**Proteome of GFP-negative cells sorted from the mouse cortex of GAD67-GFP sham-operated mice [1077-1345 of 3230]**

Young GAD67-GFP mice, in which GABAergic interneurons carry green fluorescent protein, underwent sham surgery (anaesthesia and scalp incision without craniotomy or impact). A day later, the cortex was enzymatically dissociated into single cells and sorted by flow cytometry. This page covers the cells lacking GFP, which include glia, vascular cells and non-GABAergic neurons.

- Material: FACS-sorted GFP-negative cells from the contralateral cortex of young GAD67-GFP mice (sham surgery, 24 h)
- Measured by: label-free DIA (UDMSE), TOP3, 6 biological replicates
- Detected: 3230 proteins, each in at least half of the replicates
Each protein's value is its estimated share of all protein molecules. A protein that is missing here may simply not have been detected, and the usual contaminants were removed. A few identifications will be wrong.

| symbol | protein name | share (%) | found in |
| --- | --- | --- | --- |
| Anxa4 | Annexin A4 | 0.025 | 6/6 |
| Itga6 | Integrin alpha-6 | 0.025 | 6/6 |
| Ptpa | Serine/threonine-protein phosphatase 2A activator | 0.025 | 6/6 |
| Cavin1 | Caveolae-associated protein 1 | 0.025 | 6/6 |
| Rab5a | Ras-related protein Rab-5A | 0.025 | 6/6 |
| Myom1 | Myomesin-1 | 0.025 | 6/6 |
| Ugt8 | 2-hydroxyacylsphingosine 1-beta-galactosyltransferase | 0.025 | 6/6 |
| S100a13 | Protein S100-A13 | 0.025 | 6/6 |
| Rpl21 | Large ribosomal subunit protein eL21 | 0.025 | 6/6 |
| Bola2 | BolA-like protein 2 | 0.025 | 6/6 |
| Eprs1 | Bifunctional glutamate/proline--tRNA ligase | 0.025 | 6/6 |
| Cyc1 | Cytochrome c1, heme protein, mitochondrial | 0.025 | 6/6 |
| Vps29 | Vacuolar protein sorting-associated protein 29 | 0.025 | 6/6 |
| Psmc4 | 26S proteasome regulatory subunit 6B | 0.025 | 6/6 |
| Septin11 | Septin-11 | 0.025 | 6/6 |
| Eif1ax | Eukaryotic translation initiation factor 1A, X-chromosomal | 0.025 | 6/6 |
| Actr1a | Alpha-centractin | 0.025 | 6/6 |
| Sfxn1 | Sideroflexin-1 | 0.025 | 6/6 |
| Ccar2 | Cell cycle and apoptosis regulator protein 2 | 0.025 | 6/6 |
| Nucks1 | Nuclear ubiquitous casein and cyclin-dependent kinase substrate 1 | 0.025 | 6/6 |
| Ankrd24 | Ankyrin repeat domain-containing protein 24 | 0.025 | 6/6 |
| Slc7a5 | Large neutral amino acids transporter small subunit 1 | 0.025 | 6/6 |
| Tonsl | Tonsoku-like protein | 0.025 | 6/6 |
| Hbz | Hemoglobin subunit zeta | 0.025 | 5/6 |
| Ctbp1 | C-terminal-binding protein 1 | 0.025 | 6/6 |
| Chd4 | Chromodomain-helicase-DNA-binding protein 4 | 0.025 | 6/6 |
| Tmed9 | Transmembrane emp24 domain-containing protein 9 | 0.025 | 6/6 |
| Capn2 | Calpain-2 catalytic subunit | 0.025 | 6/6 |
| Stt3a | Dolichyl-diphosphooligosaccharide--protein glycosyltransferase subunit STT3A | 0.025 | 6/6 |
| Elob | Elongin-B | 0.025 | 6/6 |
| Plin3 | Perilipin-3 | 0.025 | 6/6 |
| Stx12 | Syntaxin-12 | 0.025 | 6/6 |
| Adss1 | Adenylosuccinate synthetase isozyme 1 | 0.025 | 6/6 |
| Man2b1 | Lysosomal alpha-mannosidase | 0.025 | 6/6 |
| Ybx2 | Y-box-binding protein 2 | 0.025 | 6/6 |
| Atp6v1e1 | V-type proton ATPase subunit E 1 | 0.025 | 6/6 |
| Ppp1r7 | Protein phosphatase 1 regulatory subunit 7 | 0.025 | 6/6 |
| Rpl24 | Large ribosomal subunit protein eL24 | 0.025 | 6/6 |
| Top1 | DNA topoisomerase 1 | 0.025 | 6/6 |
| Sfxn3 | Sideroflexin-3 | 0.025 | 6/6 |
| Myh3 | Myosin-3 | 0.025 | 6/6 |
| Ndufa2 | NADH dehydrogenase [ubiquinone] 1 alpha subcomplex subunit 2 | 0.025 | 6/6 |
| Mybbp1a | Myb-binding protein 1A | 0.024 | 6/6 |
| Rnf20 | E3 ubiquitin-protein ligase BRE1A | 0.024 | 6/6 |
| Luc7l3 | Luc7-like protein 3 | 0.024 | 6/6 |
| Nsf | Vesicle-fusing ATPase | 0.024 | 6/6 |
| Tppp3 | Tubulin polymerization-promoting protein family member 3 | 0.024 | 6/6 |
| Gripap1 | GRIP1-associated protein 1 | 0.024 | 6/6 |
| Ppp1ca | Serine/threonine-protein phosphatase PP1-alpha catalytic subunit | 0.024 | 6/6 |
| Abr | Active breakpoint cluster region-related protein | 0.024 | 6/6 |
| Rad23b | UV excision repair protein RAD23 homolog B | 0.024 | 6/6 |
| Ddx10 | Probable ATP-dependent RNA helicase DDX10 | 0.024 | 6/6 |
| Was | Actin nucleation-promoting factor WAS | 0.024 | 6/6 |
| Psmb4 | Proteasome subunit beta type-4 | 0.024 | 6/6 |
| Dbnl | Drebrin-like protein | 0.024 | 6/6 |
| Rars1 | Arginine--tRNA ligase, cytoplasmic | 0.024 | 6/6 |
| Tnpo1 | Transportin-1 | 0.024 | 6/6 |
| Pum3 | Pumilio homolog 3 | 0.024 | 4/6 |
| Pitpnb | Phosphatidylinositol transfer protein beta isoform | 0.024 | 6/6 |
| Ndufs8 | NADH dehydrogenase [ubiquinone] iron-sulfur protein 8, mitochondrial | 0.024 | 6/6 |
| Myh4 | Myosin-4 | 0.024 | 6/6 |
| Atp8b5 | Phospholipid-transporting ATPase FetA | 0.024 | 6/6 |
| Atox1 | Copper transport protein ATOX1 | 0.024 | 5/6 |
| Sun2 | SUN domain-containing protein 2 | 0.024 | 6/6 |
| Tmem109 | Voltage-gated monoatomic cation channel TMEM109 | 0.024 | 6/6 |
| C1qb | Complement C1q subcomponent subunit B | 0.024 | 6/6 |
| Anxa1 | Annexin A1 | 0.024 | 6/6 |
| Tecr | Very-long-chain enoyl-CoA reductase | 0.024 | 6/6 |
| Myo9b | Unconventional myosin-IXb | 0.024 | 6/6 |
| Nedd8 | Ubiquitin-like protein NEDD8 | 0.024 | 6/6 |
| Dync1li2 | Cytoplasmic dynein 1 light intermediate chain 2 | 0.024 | 6/6 |
| Bax | Apoptosis regulator BAX | 0.024 | 6/6 |
| Ngp | Neutrophilic granule protein | 0.024 | 6/6 |
| Uso1 | General vesicular transport factor p115 | 0.024 | 6/6 |
| Thada | tRNA (32-2'-O)-methyltransferase regulator THADA | 0.024 | 6/6 |
| Eif3i | Eukaryotic translation initiation factor 3 subunit I | 0.024 | 6/6 |
| Blmh | Bleomycin hydrolase | 0.024 | 6/6 |
| Smu1 | WD40 repeat-containing protein SMU1 | 0.024 | 6/6 |
| Cltb | Clathrin light chain B | 0.024 | 6/6 |
| Elmo1 | Engulfment and cell motility protein 1 | 0.024 | 6/6 |
| Tm9sf2 | Transmembrane 9 superfamily member 2 | 0.024 | 6/6 |
| Hdac2 | Histone deacetylase 2 | 0.023 | 6/6 |
| Kif5a | Kinesin heavy chain isoform 5A | 0.023 | 6/6 |
| Nes | Nestin | 0.023 | 6/6 |
| Mpi | Mannose-6-phosphate isomerase | 0.023 | 6/6 |
| Gpd1l | Glycerol-3-phosphate dehydrogenase 1-like protein | 0.023 | 6/6 |
| Pccb | Propionyl-CoA carboxylase beta chain, mitochondrial | 0.023 | 6/6 |
| Ap2m1 | AP-2 complex subunit mu | 0.023 | 6/6 |
| Mta2 | Metastasis-associated protein MTA2 | 0.023 | 6/6 |
| Hcfc1 | Host cell factor 1 | 0.023 | 6/6 |
| Ddx39a | ATP-dependent RNA helicase DDX39A | 0.023 | 6/6 |
| Etfdh | Electron transfer flavoprotein-ubiquinone oxidoreductase, mitochondrial | 0.023 | 6/6 |
| Ttll7 | Tubulin polyglutamylase TTLL7 | 0.023 | 6/6 |
| Mis18bp1 | Mis18-binding protein 1 | 0.023 | 6/6 |
| Speg | Striated muscle-specific serine/threonine-protein kinase | 0.023 | 6/6 |
| Gcsh | Glycine cleavage system H protein, mitochondrial | 0.023 | 6/6 |
| Ddx46 | Probable ATP-dependent RNA helicase DDX46 | 0.023 | 6/6 |
| Eif3l | Eukaryotic translation initiation factor 3 subunit L | 0.023 | 6/6 |
| Ift81 | Intraflagellar transport protein 81 homolog | 0.023 | 6/6 |
| Eloc | Elongin-C | 0.023 | 6/6 |
| Tfe3 | Transcription factor E3 | 0.023 | 6/6 |
| Arf5 | ADP-ribosylation factor 5 | 0.023 | 6/6 |
| Eif1 | Eukaryotic translation initiation factor 1 | 0.023 | 6/6 |
| Rad21 | Double-strand-break repair protein rad21 homolog | 0.023 | 6/6 |
| Prpf6 | Pre-mRNA-processing factor 6 | 0.023 | 6/6 |
| Csnk2a1 | Casein kinase II subunit alpha | 0.023 | 6/6 |
| Ahcyl2 | Putative adenosylhomocysteinase 3 | 0.023 | 6/6 |
| Psmb7 | Proteasome subunit beta type-7 | 0.023 | 6/6 |
| Arl11 | ADP-ribosylation factor-like protein 11 | 0.023 | 6/6 |
| Ndufa11 | NADH dehydrogenase [ubiquinone] 1 alpha subcomplex subunit 11 | 0.023 | 6/6 |
| Sap18 | Histone deacetylase complex subunit SAP18 | 0.023 | 6/6 |
| Cpe | Carboxypeptidase E | 0.023 | 6/6 |
| Eif3j1 | Eukaryotic translation initiation factor 3 subunit J-A | 0.023 | 6/6 |
| Celsr3 | Cadherin EGF LAG seven-pass G-type receptor 3 | 0.023 | 6/6 |
| Tcaf1 | TRPM8 channel-associated factor 1 | 0.023 | 6/6 |
| Selenof | Selenoprotein F | 0.023 | 6/6 |
| Glg1 | Golgi apparatus protein 1 | 0.023 | 6/6 |
| G3bp1 | Ras GTPase-activating protein-binding protein 1 | 0.023 | 6/6 |
| Dlat | Dihydrolipoyllysine-residue acetyltransferase component of pyruvate dehydrogenase complex, mitochondrial | 0.023 | 6/6 |
| Adk | Adenosine kinase | 0.023 | 6/6 |
| Ndufs7 | NADH dehydrogenase [ubiquinone] iron-sulfur protein 7, mitochondrial | 0.023 | 6/6 |
| Cav1 | Caveolin-1 | 0.023 | 6/6 |
| Nmt1 | Glycylpeptide N-tetradecanoyltransferase 1 | 0.023 | 6/6 |
| Blvrb | Flavin reductase (NADPH) | 0.023 | 6/6 |
| Sec61a1 | Protein transport protein Sec61 subunit alpha isoform 1 | 0.023 | 6/6 |
| Rbm3 | RNA-binding protein 3 | 0.023 | 6/6 |
| Dnajc8 | DnaJ homolog subfamily C member 8 | 0.022 | 6/6 |
| Pabpn1 | Polyadenylate-binding protein 2 | 0.022 | 6/6 |
| Isyna1 | Inositol-3-phosphate synthase 1 | 0.022 | 6/6 |
| Hmgcs1 | Hydroxymethylglutaryl-CoA synthase, cytoplasmic | 0.022 | 6/6 |
| Sec22b | Vesicle-trafficking protein SEC22b | 0.022 | 6/6 |
| Smarca1 | SWI/SNF-related matrix-associated actin-dependent regulator of chromatin subfamily A member 1 | 0.022 | 6/6 |
| Mat2a | S-adenosylmethionine synthase isoform type-2 | 0.022 | 6/6 |
| H1-6 | Histone H1t | 0.022 | 6/6 |
| Atf7ip | Activating transcription factor 7-interacting protein 1 | 0.022 | 6/6 |
| Myof | Myoferlin | 0.022 | 6/6 |
| Rnps1 | RNA-binding protein with serine-rich domain 1 | 0.022 | 6/6 |
| Camk2d | Calcium/calmodulin-dependent protein kinase type II subunit delta | 0.022 | 6/6 |
| Nomo1 | BOS complex subunit NOMO1 | 0.022 | 6/6 |
| Cbr1 | Carbonyl reductase [NADPH] 1 | 0.022 | 6/6 |
| Pnkp | Bifunctional polynucleotide phosphatase/kinase | 0.022 | 6/6 |
| Top2b | DNA topoisomerase 2-beta | 0.022 | 6/6 |
| Gnb4 | Guanine nucleotide-binding protein subunit beta-4 | 0.022 | 6/6 |
| Eea1 | Early endosome antigen 1 | 0.022 | 6/6 |
| Ykt6 | Synaptobrevin homolog YKT6 | 0.022 | 6/6 |
| Tmed2 | Transmembrane emp24 domain-containing protein 2 | 0.022 | 6/6 |
| Sugp2 | SURP and G-patch domain-containing protein 2 | 0.022 | 6/6 |
| Eif3g | Eukaryotic translation initiation factor 3 subunit G | 0.022 | 5/6 |
| Psmb2 | Proteasome subunit beta type-2 | 0.022 | 6/6 |
| Snx1 | Sorting nexin-1 | 0.022 | 6/6 |
| Ensa | Alpha-endosulfine | 0.022 | 6/6 |
| Atp1b1 | Sodium/potassium-transporting ATPase subunit beta-1 | 0.022 | 6/6 |
| Nup93 | Nuclear pore complex protein Nup93 | 0.022 | 6/6 |
| Rbm25 | RNA-binding protein 25 | 0.022 | 6/6 |
| Rab13 | Ras-related protein Rab-13 | 0.022 | 6/6 |
| Ctsl | Procathepsin L | 0.022 | 6/6 |
| Polr2a | DNA-directed RNA polymerase II subunit RPB1 | 0.022 | 6/6 |
| Ap2a1 | AP-2 complex subunit alpha-1 | 0.022 | 6/6 |
| Spcs2 | Signal peptidase complex subunit 2 | 0.022 | 6/6 |
| Rab12 | Ras-related protein Rab-12 | 0.022 | 6/6 |
| Cux1 | Homeobox protein cut-like 1 | 0.022 | 6/6 |
| Dock2 | Dedicator of cytokinesis protein 2 | 0.022 | 6/6 |
| Atp2b1 | Plasma membrane calcium-transporting ATPase 1 | 0.022 | 6/6 |
| Rprd1b | Regulation of nuclear pre-mRNA domain-containing protein 1B | 0.022 | 6/6 |
| Ctnnb1 | Catenin beta-1 | 0.021 | 6/6 |
| Arap2 | Arf-GAP with Rho-GAP domain, ANK repeat and PH domain-containing protein 2 | 0.021 | 6/6 |
| Ndufb7 | NADH dehydrogenase [ubiquinone] 1 beta subcomplex subunit 7 | 0.021 | 6/6 |
| Cavin2 | Caveolae-associated protein 2 | 0.021 | 6/6 |
| Psmb6 | Proteasome subunit beta type-6 | 0.021 | 6/6 |
| Stmn2 | Stathmin-2 | 0.021 | 6/6 |
| Atxn2l | Ataxin-2-like protein | 0.021 | 6/6 |
| Tasor | Protein TASOR | 0.021 | 6/6 |
| Eif3d | Eukaryotic translation initiation factor 3 subunit D | 0.021 | 6/6 |
| Snrpb2 | U2 small nuclear ribonucleoprotein B'' | 0.021 | 6/6 |
| Camp | Cathelicidin antimicrobial peptide | 0.021 | 6/6 |
| Ipo7 | Importin-7 | 0.021 | 6/6 |
| Pcca | Propionyl-CoA carboxylase alpha chain, mitochondrial | 0.021 | 6/6 |
| Znf207 | BUB3-interacting and GLEBS motif-containing protein ZNF207 | 0.021 | 6/6 |
| Wrn | Bifunctional 3'-5' exonuclease/ATP-dependent helicase WRN | 0.021 | 6/6 |
| Sart1 | U4/U6.U5 tri-snRNP-associated protein 1 | 0.021 | 6/6 |
| Hdgfl3 | Hepatoma-derived growth factor-related protein 3 | 0.021 | 6/6 |
| Hspa12b | Heat shock 70 kDa protein 12B | 0.021 | 6/6 |
| Psmd4 | 26S proteasome non-ATPase regulatory subunit 4 | 0.021 | 6/6 |
| Gpx4 | Phospholipid hydroperoxide glutathione peroxidase GPX4 | 0.021 | 6/6 |
| Pdzrn3 | E3 ubiquitin-protein ligase PDZRN3 | 0.021 | 6/6 |
| Atrx | Transcriptional regulator ATRX | 0.021 | 6/6 |
| Ppp1cb | Serine/threonine-protein phosphatase PP1-beta catalytic subunit | 0.021 | 6/6 |
| Eef1e1 | Eukaryotic translation elongation factor 1 epsilon-1 | 0.021 | 5/6 |
| Hsd17b12 | Very-long-chain 3-oxoacyl-CoA reductase | 0.021 | 6/6 |
| Ak1 | Adenylate kinase isoenzyme 1 | 0.021 | 6/6 |
| Lars1 | Leucine--tRNA ligase, cytoplasmic | 0.021 | 6/6 |
| Slc6a1 | Sodium- and chloride-dependent GABA transporter 1 | 0.021 | 6/6 |
| Hibadh | 3-hydroxyisobutyrate dehydrogenase, mitochondrial | 0.021 | 6/6 |
| Sec31a | Protein transport protein Sec31A | 0.021 | 6/6 |
| Eif3c | Eukaryotic translation initiation factor 3 subunit C | 0.021 | 6/6 |
| Ola1 | Obg-like ATPase 1 | 0.021 | 6/6 |
| Eif3b | Eukaryotic translation initiation factor 3 subunit B | 0.021 | 6/6 |
| Sirpa | Tyrosine-protein phosphatase non-receptor type substrate 1 | 0.021 | 6/6 |
| Tsc22d1 | TSC22 domain family protein 1 | 0.021 | 6/6 |
| Pdap1 | 28 kDa heat- and acid-stable phosphoprotein | 0.021 | 6/6 |
| Lsm6 | U6 snRNA-associated Sm-like protein LSm6 | 0.021 | 6/6 |
| Eif3k | Eukaryotic translation initiation factor 3 subunit K | 0.021 | 6/6 |
| Dpf2 | Zinc finger protein ubi-d4 | 0.021 | 6/6 |
| Bcap31 | B-cell receptor-associated protein 31 | 0.021 | 6/6 |
| Psme4 | Proteasome activator complex subunit 4 | 0.021 | 6/6 |
| Cul5 | Cullin-5 | 0.02 | 6/6 |
| Ddx6 | Probable ATP-dependent RNA helicase DDX6 | 0.02 | 6/6 |
| Marcksl1 | MARCKS-related protein | 0.02 | 6/6 |
| Clint1 | Clathrin interactor 1 | 0.02 | 6/6 |
| Cep170b | Centrosomal protein of 170 kDa protein B | 0.02 | 3/6 |
| Smg1 | Serine/threonine-protein kinase SMG1 | 0.02 | 6/6 |
| G6pdx | Glucose-6-phosphate 1-dehydrogenase X | 0.02 | 6/6 |
| Pgk2 | Phosphoglycerate kinase 2 | 0.02 | 6/6 |
| Smc5 | Structural maintenance of chromosomes protein 5 | 0.02 | 6/6 |
| Cfl2 | Cofilin-2 | 0.02 | 6/6 |
| As3mt | Arsenite methyltransferase | 0.02 | 6/6 |
| Chd6 | Chromodomain-helicase-DNA-binding protein 6 | 0.02 | 6/6 |
| Tomm22 | Mitochondrial import receptor subunit TOM22 homolog | 0.02 | 6/6 |
| Ssbp1 | Single-stranded DNA-binding protein, mitochondrial | 0.02 | 6/6 |
| Grb2 | Growth factor receptor-bound protein 2 | 0.02 | 6/6 |
| Gatad2b | Transcriptional repressor p66-beta | 0.02 | 6/6 |
| Igsf10 | Immunoglobulin superfamily member 10 | 0.02 | 6/6 |
| Nasp | Nuclear autoantigenic sperm protein | 0.02 | 6/6 |
| Tm9sf3 | Transmembrane 9 superfamily member 3 | 0.02 | 6/6 |
| Tmpo | Lamina-associated polypeptide 2, isoforms alpha/zeta | 0.02 | 6/6 |
| Helz2 | 3'-5' exoribonuclease HELZ2 | 0.02 | 6/6 |
| Vps13c | Intermembrane lipid transfer protein VPS13C | 0.02 | 6/6 |
| Prg2 | Bone marrow proteoglycan | 0.02 | 6/6 |
| Son | Protein SON | 0.02 | 6/6 |
| Stoml2 | Stomatin-like protein 2, mitochondrial | 0.02 | 6/6 |
| Sh3glb1 | Endophilin-B1 | 0.02 | 6/6 |
| Nae1 | NEDD8-activating enzyme E1 regulatory subunit | 0.02 | 6/6 |
| Rcc2 | Protein RCC2 | 0.02 | 6/6 |
| Ndufb5 | NADH dehydrogenase [ubiquinone] 1 beta subcomplex subunit 5, mitochondrial | 0.02 | 6/6 |
| Strn4 | Striatin-4 | 0.02 | 6/6 |
| Rpl32 | Large ribosomal subunit protein eL32 | 0.02 | 6/6 |
| Blvra | Biliverdin reductase A | 0.02 | 6/6 |
| Pfkm | ATP-dependent 6-phosphofructokinase, muscle type | 0.02 | 6/6 |
| Snrnp40 | U5 small nuclear ribonucleoprotein 40 kDa protein | 0.02 | 6/6 |
| Lrrcc1 | Leucine-rich repeat and coiled-coil domain-containing protein 1 | 0.02 | 5/6 |
| Dnaja1 | DnaJ homolog subfamily A member 1 | 0.02 | 6/6 |
| Map6 | Microtubule-associated protein 6 | 0.02 | 6/6 |
| Ndrg1 | Protein NDRG1 | 0.02 | 6/6 |
| Csde1 | Cold shock domain-containing protein E1 | 0.02 | 6/6 |
| Smarce1 | SWI/SNF-related matrix-associated actin-dependent regulator of chromatin subfamily E member 1 | 0.02 | 6/6 |
| Stat1 | Signal transducer and activator of transcription 1 | 0.02 | 6/6 |
| Mrps14 | Small ribosomal subunit protein uS14m | 0.02 | 6/6 |
| Lrba | Lipopolysaccharide-responsive and beige-like anchor protein | 0.02 | 6/6 |
| Ank1 | Ankyrin-1 | 0.02 | 6/6 |
| Slc27a1 | Long-chain fatty acid transport protein 1 | 0.02 | 6/6 |
| Ncf1 | Neutrophil cytosol factor 1 | 0.02 | 6/6 |
| Tln2 | Talin-2 | 0.02 | 6/6 |
| Tuba1c | Tubulin alpha-1C chain | 0.02 | 6/6 |
| Piezo1 | Piezo-type mechanosensitive ion channel component 1 | 0.02 | 6/6 |
| Gng5 | Guanine nucleotide-binding protein G(I)/G(S)/G(O) subunit gamma-5 | 0.02 | 6/6 |
| Etf1 | Eukaryotic peptide chain release factor subunit 1 | 0.019 | 6/6 |
| Prp4k | Serine/threonine-protein kinase PRP4 homolog | 0.019 | 6/6 |
| Mcm7 | DNA replication licensing factor MCM7 | 0.019 | 6/6 |
| Endod1 | Endonuclease domain-containing 1 protein | 0.019 | 6/6 |
| Gar1 | H/ACA ribonucleoprotein complex subunit 1 | 0.019 | 6/6 |
| Mtch2 | Mitochondrial carrier homolog 2 | 0.019 | 6/6 |
| Ddx21 | Nucleolar RNA helicase 2 | 0.019 | 6/6 |
| Aldh3a2 | Aldehyde dehydrogenase family 3 member A2 | 0.019 | 6/6 |
| Pon2 | Serum paraoxonase/arylesterase 2 | 0.019 | 6/6 |
| Cops4 | COP9 signalosome complex subunit 4 | 0.019 | 6/6 |
| Aldh9a1 | 4-trimethylaminobutyraldehyde dehydrogenase | 0.019 | 6/6 |
| Rab2b | Ras-related protein Rab-2B | 0.019 | 6/6 |
| Smap2 | Stromal membrane-associated protein 2 | 0.019 | 6/6 |
| Clasp2 | CLIP-associating protein 2 | 0.019 | 6/6 |